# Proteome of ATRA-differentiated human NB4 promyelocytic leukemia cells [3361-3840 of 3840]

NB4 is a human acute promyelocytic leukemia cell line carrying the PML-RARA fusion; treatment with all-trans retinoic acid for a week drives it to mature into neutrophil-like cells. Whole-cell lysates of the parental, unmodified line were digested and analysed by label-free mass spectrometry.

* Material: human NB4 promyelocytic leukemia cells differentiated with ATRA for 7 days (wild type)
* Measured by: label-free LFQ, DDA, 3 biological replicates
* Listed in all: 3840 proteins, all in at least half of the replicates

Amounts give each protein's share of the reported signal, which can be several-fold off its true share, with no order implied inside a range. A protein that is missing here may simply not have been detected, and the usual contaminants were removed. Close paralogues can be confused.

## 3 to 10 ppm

| Gene name | Protein id |
| --- | --- |
| A0A1W2PRB8 | A0A1W2PRB8 |
| AARS2 | Q5JTZ9 |
| ACADS | P16219 |
| ACOX3 | O15254 |
| ACTB | A0A2R8YEA7 |
| ACTR5 | Q9H9F9 |
| ADA2 | Q9NZK5 |
| ADAM17 | P78536 |
| ADGRG5 | Q8IZF4 |
| AFG2A | Q8NB90 |
| AFTPH | Q6ULP2 |
| AGAP2 | Q99490 |
| AKAP17A | Q02040 |
| ALDH2 | P05091 |
| ALDH3B1 | P43353 |
| ALDH5A1 | P51649 |
| ALDH6A1 | Q02252 |
| ALG1 | Q9BT22 |
| ALG2 | Q9H553 |
| ANKLE2 | Q86XL3 |
| ANKMY2 | Q8IV38 |
| ANKS1A | Q92625 |
| AP4B1 | Q9Y6B7 |
| AP5B1 | Q2VPB7 |
| APTX | Q7Z2E3 |
| ARHGAP12 | Q8IWW6 |
| ARIH2 | O95376 |
| ASCC2 | Q9H1I8 |
| ASPSCR1 | Q9BZE9 |
| ATG16L1 | Q676U5 |
| ATG9A | Q7Z3C6 |
| ATP11B | Q9Y2G3 |
| BAG3 | O95817 |
| BAZ1A | Q9NRL2 |
| BCLAF1 | Q9NYF8 |
| BICRA | Q9NZM4 |
| BIRC6 | Q9NR09 |
| BLOC1S2 | Q6QNY1 |
| BLOC1S3 | Q6QNY0 |
| BPHL | Q86WA6 |
| BPNT2 | Q9NX62 |
| BRD2 | P25440 |
| BRD3 | Q15059 |
| BRD9 | Q9H8M2 |
| BUD13 | Q9BRD0 |
| C19orf25 | Q9UFG5 |
| C3orf38 | Q5JPI3 |
| C5orf22 | Q49AR2 |
| CACUL1 | Q86Y37 |
| CAPN7 | Q9Y6W3 |
| CASP10 | Q92851 |
| CCDC134 | Q9H6E4 |
| CCDC51 | Q96ER9 |
| CCDC91 | Q7Z6B0 |
| CCDC97 | Q96F63 |
| CD300LF | Q8TDQ1 |
| CD33 | P20138 |
| CD70 | P32970 |
| CDC16 | Q13042 |
| CDC37L1 | Q7L3B6 |
| CDK13 | Q14004 |
| CDK8/CDK19 | P49336 |
| CDKAL1 | Q5VV42 |
| CDYL | Q9Y232 |
| CENPC | Q03188 |
| CEP41 | Q9BYV8 |
| CEP43 | O95684 |
| CFP | P27918 |
| CHD1L | Q86WJ1 |
| CHD2 | O14647 |
| CHEK2 | O96017 |
| CHKA | P35790 |
| CHMP7 | Q8WUX9 |
| CIB1 | Q99828 |
| CLASP1 | Q7Z460 |
| CNOT8 | Q9UFF9 |
| CNOT9 | Q92600 |
| COG5 | Q9UP83 |
| COG7 | P83436 |
| COMMD1 | Q8N668 |
| COMMD5 | Q9GZQ3 |
| COQ8A | Q8NI60 |
| CRACR2A | Q9BSW2 |
| CRELD1 | Q96HD1 |
| CRK | P46108 |
| CRTC2 | Q53ET0 |
| CRYZL1 | O95825 |
| CTNND1 | O60716 |
| CTSL | P07711 |
| CXCR4 | P61073 |
| CYLD | Q9NQC7 |
| CYSTM1 | Q9H1C7 |
| DAP | P51397 |
| DCAF1 | Q9Y4B6 |
| DCP1A | Q9NPI6 |
| DCTD | P32321 |
| DCUN1D5 | Q9BTE7 |
| DDX10 | Q13206 |
| DDX19B | Q9UMR2 |
| DDX51 | Q8N8A6 |
| DGKA | P23743 |
| DHODH | Q02127 |
| DHX29 | Q7Z478 |
| DICER1 | Q9UPY3 |
| DLGAP4 | Q9Y2H0 |
| DOP1B | Q9Y3R5 |
| DPM3 | Q9P2X0 |
| DPP7 | Q9UHL4 |
| DTNBP1 | Q96EV8 |
| DUS3L | Q96G46 |
| DYNC1LI2 | O43237 |
| DYNLL2 | Q96FJ2 |
| E2F4 | Q16254 |
| EDEM3 | Q9BZQ6 |
| EEFSEC | P57772 |
| EIF4E2 | O60573 |
| ELL | P55199 |
| ELP1 | O95163 |
| ELP2 | Q6IA86 |
| EP300 | Q09472 |
| EPHX1 | P07099 |
| ERCC3 | P19447 |
| ERCC5 | P28715 |
| ETNK1 | Q9HBU6 |
| EXOSC1 | Q9Y3B2 |
| EXOSC3 | Q9NQT5 |
| EXOSC8 | Q96B26 |
| FAM20B | O75063 |
| FAR1 | Q8WVX9 |
| FARS2 | O95363 |
| FASTKD2 | Q9NYY8 |
| FBXL18 | Q96ME1 |
| FCHO2 | Q0JRZ9 |
| FUT4 | P22083 |
| FXR1 | P51114 |
| FYTTD1 | Q96QD9 |
| GATB | O75879 |
| GBP1 | P32455 |
| GDAP2 | Q9NXN4 |
| GFM2 | Q969S9 |
| GGA3 | Q9NZ52 |
| GINS3 | Q9BRX5 |
| GLE1 | Q53GS7 |
| GMEB2 | Q9UKD1 |
| GMPPA | Q96IJ6 |
| GOLGA2 | Q08379 |
| GOLGA4 | Q13439 |
| GOLGA7 | Q7Z5G4 |
| GOLM2 | Q6P4E1 |
| GOSR2 | O14653 |
| GPALPP1 | Q8IXQ4 |
| GPAT3 | Q53EU6 |
| GPN1 | Q9HCN4 |
| GSKIP | Q9P0R6 |
| GTF2H4 | Q92759 |
| GTF3A | Q92664 |
| GTF3C2 | Q8WUA4 |
| GTPBP10 | A4D1E9 |
| HECTD1 | Q9ULT8 |
| HIP1R | O75146 |
| HPDL | Q96IR7 |
| HSDL1 | Q3SXM5 |
| HSF1 | Q00613 |
| IBA57 | Q5T440 |
| IFI44 | Q8TCB0 |
| IFI44L | Q53G44 |
| IFT27 | Q9BW83 |
| IKBIP | Q70UQ0 |
| INPP5B | P32019 |
| INTS10 | Q9NVR2 |
| INTS12 | Q96CB8 |
| INTS6 | Q9UL03 |
| IRF3 | Q14653 |
| ISCU | Q9H1K1 |
| ITPR1 | Q14643 |
| ITSN2 | Q9NZM3 |
| KAT8 | Q9H7Z6 |
| KBTBD2 | Q8IY47 |
| KIF13B | Q9NQT8 |
| KIFC1 | Q9BW19 |
| KMT2D | O14686 |
| LARP4 | Q71RC2 |
| LDLR | P01130 |
| LGALS8 | O00214 |
| LIG4 | P49917 |
| LRRC57 | Q8N9N7 |
| LY75 | O60449 |
| LYST | Q99698 |
| MACO1 | Q8N5G2 |
| MADD | Q8WXG6 |
| MAGED2 | Q9UNF1 |
| MAN1A2 | O60476 |
| MAN2A1 | Q16706 |
| MAP3K7 | O43318 |
| MAP7D1 | Q3KQU3 |
| MAPK9 | P45984 |
| MARK2 | Q7KZI7 |
| MBD1 | Q9UIS9 |
| MCRIP1 | C9JLW8 |
| ME1 | P48163 |
| MECR | Q9BV79 |
| MED8 | Q96G25 |
| METTL1 | Q9UBP6 |
| METTL13 | Q8N6R0 |
| MGLL | Q99685 |
| Mgu | P10746 |
| MIOS | Q9NXC5 |
| MKLN1 | Q9UL63 |
| MLH1 | P40692 |
| MLYCD | O95822 |
| MNAT1 | P51948 |
| MPG | P29372 |
| MRPL2 | Q5T653 |
| MRPL55 | Q7Z7F7 |
| MRPS21 | P82921 |
| MRRF | Q96E11 |
| MSH3 | P20585 |
| MTIF3 | Q9H2K0 |
| MTMR12 | Q9C0I1 |
| N4BP2 | Q86UW6 |
| NACC1 | Q96RE7 |
| NARS2 | Q96I59 |
| NBAS | A2RRP1 |
| NCAPG2 | Q86XI2 |
| NCBP3 | Q53F19 |
| NCDN | Q9UBB6 |
| NCK1 | P16333 |
| NCKIPSD | Q9NZQ3 |
| NDC1 | Q9BTX1 |
| NDUFAF1 | Q9Y375 |
| NDUFAF5 | Q5TEU4 |
| NEU1 | Q99519 |
| NISCH | Q9Y2I1 |
| NKIRAS2 | Q9NYR9 |
| NME6 | O75414 |
| NOTCH1 | P46531 |
| NOTCH2 | Q04721 |
| NPEPL1 | Q8NDH3 |
| NQO2 | P16083 |
| NSMCE2 | Q96MF7 |
| NTMT1 | Q9BV86 |
| NUDT19 | A8MXV4 |
| OCIAD2 | Q56VL3 |
| ORC2 | Q13416 |
| OSBPL1A | Q9BXW6 |
| PALD1 | Q9ULE6 |
| PALS2 | Q9NZW5 |
| PANK4 | Q9NVE7 |
| PARG | Q86W56 |
| PARP4 | Q9UKK3 |
| PAXX | Q9BUH6 |
| PDSS2 | Q86YH6 |
| PELO | Q9BRX2 |
| PGGT1B | P53609 |
| PHF2 | O75151 |
| PHIP | Q8WWQ0 |
| PHOSPHO1 | Q8TCT1 |
| PI4K2A | Q9BTU6 |
| PLCB3 | Q01970 |
| PLD4 | Q96BZ4 |
| PNISR | Q8TF01 |
| POGLUT2 | Q6UW63 |
| POGZ | Q7Z3K3 |
| POLA2 | Q14181 |
| POLR2D | O15514 |
| POLR2I | P36954 |
| POLR3A | O14802 |
| POMP | Q9Y244 |
| PPP4R1 | Q8TF05 |
| PPP4R2 | Q9NY27 |
| PPP6R2 | O75170 |
| PPTC7 | Q8NI37 |
| PRKACA | P17612 |
| PSTPIP1 | O43586 |
| PUM2 | Q8TB72 |
| PYM1 | Q9BRP8 |
| RAB22A | Q9UL26 |
| RAB29 | O14966 |
| RAB37 | Q96AX2 |
| RAB43 | Q86YS6 |
| RABEPK | Q7Z6M1 |
| RABGEF1 | Q9UJ41 |
| RAF1 | P04049 |
| RAPGEF6 | Q8TEU7 |
| RBCK1 | Q9BYM8 |
| RBKS | Q9H477 |
| RBM6 | P78332 |
| RBMS1 | P29558 |
| RCHY1 | Q96PM5 |
| REPIN1 | Q9BWE0 |
| RFT1 | Q96AA3 |
| RFX5 | P48382 |
| RGS14 | O43566 |
| RING1 | Q06587 |
| RIOX2 | Q8IUF8 |
| RNF126 | Q9BV68 |
| RNF149 | Q8NC42 |
| RNGTT | O60942 |
| ROGDI | Q9GZN7 |
| RPTOR | Q8N122 |
| RRP1 | P56182 |
| RSF1 | Q96T23 |
| RSRC2 | Q7L4I2 |
| SAP130 | Q9H0E3 |
| SCAF8 | Q9UPN6 |
| SCFD2 | Q8WU76 |
| SCO2 | O43819 |
| SEC24B | O95487 |
| SELENOH | Q8IZQ5 |
| SEMA4D | Q92854 |
| SERINC1 | Q9NRX5 |
| SERINC3 | Q13530 |
| SETD3 | Q86TU7 |
| SGPL1 | O95470 |
| SIKE1 | Q9BRV8 |
| SIN3B | O75182 |
| SLAIN2 | Q9P270 |
| SLC38A10 | Q9HBR0 |
| SLC9A1 | P19634 |
| SLCO4C1 | Q6ZQN7 |
| SLX9 | Q9NSI2 |
| SMC6 | Q96SB8 |
| SMG8 | Q8ND04 |
| SMYD5 | Q6GMV2 |
| SNAP29 | O95721 |
| SNX8 | Q9Y5X2 |
| SPG7 | Q9UQ90 |
| SRBD1 | Q8N5C6 |
| SRCAP | Q6ZRS2 |
| SRPK2 | P78362 |
| STAT5A | P42229 |
| STK3 | Q13188 |
| STX11 | O75558 |
| STX16 | O14662 |
| STX6 | O43752 |
| SUPT7L | O94864 |
| SURF6 | O75683 |
| SUZ12 | Q15022 |
| SYNE2 | Q8WXH0 |
| SYTL1 | Q8IYJ3 |
| TACC1 | O75410 |
| TAOK1 | Q7L7X3 |
| TATDN1 | Q6P1N9 |
| TBC1D15 | Q8TC07 |
| TBCEL | Q5QJ74 |
| TCF25 | Q9BQ70 |
| TDP1 | Q9NUW8 |
| TDRD7 | Q8NHU6 |
| TEFM | Q96QE5 |
| TEX30 | Q5JUR7 |
| TGFB1 | P01137 |
| TIMM50 | Q3ZCQ8 |
| TMBIM6 | P55061 |
| TMED3 | Q9Y3Q3 |
| TMEM38B | Q9NVV0 |
| TMF1 | P82094 |
| TMX4 | Q9H1E5 |
| TNIP1 | Q15025 |
| TRABD | Q9H4I3 |
| TRAF3 | Q13114 |
| TRAPPC12 | Q8WVT3 |
| TRAPPC6B | Q86SZ2 |
| TRERF1 | Q96PN7 |
| TREX1 | Q9NSU2 |
| TRIP4 | Q15650 |
| TRIR | Q9BQ61 |
| TRMT1L | Q7Z2T5 |
| TTC4 | O95801 |
| TTK | P33981 |
| TUT1 | Q9H6E5 |
| TXLNG | Q9NUQ3 |
| UBAP1 | Q9NZ09 |
| UBE2F | Q969M7 |
| UBE2Q1 | Q7Z7E8 |
| UBE3A | Q05086 |
| UBE4B | O95155 |
| UBR2 | Q8IWV8 |
| UBXN6 | Q9BZV1 |
| UHRF1 | Q96T88 |
| URB1 | O60287 |
| USF1 | P22415 |
| USP28 | Q96RU2 |
| USP34 | Q70CQ2 |
| VPS35L | Q7Z3J2 |
| VPS51 | Q9UID3 |
| VWA8 | A3KMH1 |
| WAC | Q9BTA9 |
| WARS2 | Q9UGM6 |
| WASHC2C | Q9Y4E1 |
| WDFY1 | Q8IWB7 |
| WDR55 | Q9H6Y2 |
| XRN1 | Q8IZH2 |
| YIPF5 | Q969M3 |
| YTHDF1 | Q9BYJ9 |
| ZC3H7A | Q8IWR0 |
| ZC3HAV1L | Q96H79 |
| ZFAND1 | Q8TCF1 |
| ZFP36L2 | P47974 |
| ZFX/ZFY | P17010 |
| ZNF143/ZNF76 | P52747 |
| ZNF24 | P17028 |
| ZNF384/ZNF362 | Q8TF68 |
| ZNF592 | Q92610 |
| ZNF598 | Q86UK7 |
| ZNF800 | Q2TB10 |
| ZWILCH | Q9H900 |

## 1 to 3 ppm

| Symbol | Accession |
| --- | --- |
| AAMDC | Q9H7C9 |
| ANGEL2 | Q5VTE6 |
| ARFIP2 | P53365 |
| ARHGEF16 | Q5VV41 |
| CCDC186 | Q7Z3E2 |
| CCDC43 | Q96MW1 |
| CDC23 | Q9UJX2 |
| DENND1C | Q8IV53 |
| DHRS4/DHRS4L1 | Q9BTZ2 |
| DHX32 | Q7L7V1 |
| DPP8 | Q6V1X1 |
| DSN1 | Q9H410 |
| DUSP6 | Q16828 |
| EARS2 | Q5JPH6 |
| EPG5 | Q9HCE0 |
| EXD2 | Q9NVH0 |
| GEMIN8 | Q9NWZ8 |
| GMEB1 | Q9Y692 |
| GPATCH8 | Q9UKJ3 |
| HMX3 | A6NHT5 |
| HPF1 | Q9NWY4 |
| HSPA13 | P48723 |
| KDM1B | Q8NB78 |
| KDM5C | P41229 |
| LMBR1 | Q8WVP7 |
| LRRC58 | Q96CX6 |
| LRRFIP2 | Q9Y608 |
| LUC7L | Q9NQ29 |
| MAEA | Q7L5Y9 |
| MAZ | P56270 |
| MINPP1 | Q9UNW1 |
| MROH1 | Q8NDA8 |
| MRPS15 | P82914 |
| MSRB2 | Q9Y3D2 |
| MTMR14 | Q8NCE2 |
| MTMR6 | Q9Y217 |
| NSL1 | Q96IY1 |
| OSBPL9 | Q96SU4 |
| P3H1 | Q32P28 |
| PAN3 | Q58A45 |
| PBX2 | P40425 |
| PI4KA | P42356 |
| PIK3R2 | O00459 |
| PLTP | P55058 |
| POLR3C | Q9BUI4 |
| PRG2 | P13727 |
| PRIM2 | P49643 |
| PRMT2 | P55345 |
| QTRT2 | Q9H974 |
| RABGAP1L | B7ZAP0 |
| RFX1/RFX2 | P22670 |
| RLIG1 | Q8N999 |
| RPS6KA4 | O75676 |
| SKP2 | Q13309 |
| SMARCAL1 | Q9NZC9 |
| SMCR8 | Q8TEV9 |
| SMUG1 | Q53HV7 |
| SPAST | Q9UBP0 |
| STAG1 | Q8WVM7 |
| TAF1/TAF1L | P21675 |
| TAF7 | Q15545 |
| TGOLN2 | O43493 |
| TLE5 | Q08117 |
| TMEM59 | Q9BXS4 |
| TNFAIP3 | P21580 |
| TYMP | P19971 |
| TYW1 | Q9NV66 |
| VMA12 | Q8N511 |
| VMP1 | Q96GC9 |
| VTI1A/JAKMIP2 | Q96AJ9 |
| ZDHHC20 | Q5W0Z9 |
| ZNF346 | Q9UL40 |

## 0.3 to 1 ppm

| Symbol | Accession |
| --- | --- |
| POFUT2 | Q9Y2G5 |
| SPRYD7 | Q5W111 |